Title: gtsB – Mannose/glucose ABC transporter, permease protein, Pseudomonas putida [Q88P37]

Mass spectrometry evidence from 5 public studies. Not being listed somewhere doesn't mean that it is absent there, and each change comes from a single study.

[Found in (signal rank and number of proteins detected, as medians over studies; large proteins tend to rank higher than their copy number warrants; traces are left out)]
* cultured cells  no. 510 of 2000 (5 studies, 210 to 710)

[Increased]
* CRISPRi PP_0368+PP_0528+PP_0812 vs control strain [Pseudomonas putida KT2440 CRISPRi strains engineered for isoprenol production]: 1.8x (n=3)
* CRISPRi PP_0812+PP_0813+PP_0814 vs control strain [Pseudomonas putida KT2440 CRISPRi strains engineered for isoprenol production]: 1.6x (n=3)

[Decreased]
* isoprenol vs no isoprenol [Pseudomonas putida KT2440 strain HGL0496 cultured in M9 glucose medium]: 2.2x (n=3)
* isoprenol vs no isoprenol [Pseudomonas putida KT2440 strain HGL0500 cultured in M9 glucose medium]: 2.1x (n=3)
* isoprenol vs no isoprenol [Pseudomonas putida KT2440 strain HGL0638 cultured in M9 glucose medium]: 10x (n=3)
* isoprenol vs no isoprenol [Pseudomonas putida KT2440 strain HGL0640 cultured in M9 glucose medium]: 1.7x (n=3)
* CRISPRi PP_0368+PP_0437 vs control strain [Pseudomonas putida KT2440 CRISPRi strains engineered for isoprenol production]: 2.1x (n=3)
* CRISPRi PP_0368+PP_0751+PP_0812+PP_0815 vs control strain [Pseudomonas putida KT2440 CRISPRi strains engineered for isoprenol production]: 1.9x (n=3)
* CRISPRi PP_0368+PP_0812+PP_0813+PP_0815 vs control strain [Pseudomonas putida KT2440 CRISPRi strains engineered for isoprenol production]: 2.1x (n=3)
* CRISPRi PP_0368+PP_0812+PP_0815+PP_2136 vs control strain [Pseudomonas putida KT2440 CRISPRi strains engineered for isoprenol production]: 1.7x (n=3); this study has 4 more such comparisons
* acetate vs glucose as sole carbon source [rhamnolipid-producing Pseudomonas putida JAG1 (KT2440 derivative) cells grown in M9 mineral medium]: 280x (n=5)